# Central carbon metabolites after 24 h of LPS in wild-type mouse bone marrow-derived macrophages

Wild-type mouse bone marrow-derived macrophages were stimulated with lipopolysaccharide (LPS) for 24 h and compared with unstimulated cells. LPS activates TLR4 and shifts macrophage metabolism toward glycolysis. Targeted LC-MS measured glycolytic, pentose phosphate and TCA-cycle intermediates and cofactors.

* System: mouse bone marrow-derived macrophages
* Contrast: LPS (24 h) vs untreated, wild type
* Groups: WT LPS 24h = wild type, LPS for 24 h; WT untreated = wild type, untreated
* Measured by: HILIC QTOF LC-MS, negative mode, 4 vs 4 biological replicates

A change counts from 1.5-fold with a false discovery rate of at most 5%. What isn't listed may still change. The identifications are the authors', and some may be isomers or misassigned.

Of 18 compounds compared, 3 were higher and none lower in “WT LPS 24h” than in “WT untreated”.

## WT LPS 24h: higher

| name | fold change | replicates agreeing |
| --- | --- | --- |
| Phosphoenolpyruvic acid | 44x | 4/4 |
| 2-Phosphoglyceric acid or 3-Phosphoglyceric acid | 6.4x | 4/4 |
| Sedoheptulose 7-phosphate | 4.3x | 4/4 |

Phosphoenolpyruvate shows the largest increase, about 40-fold; 2- or 3-phosphoglycerate and sedoheptulose 7-phosphate also rise.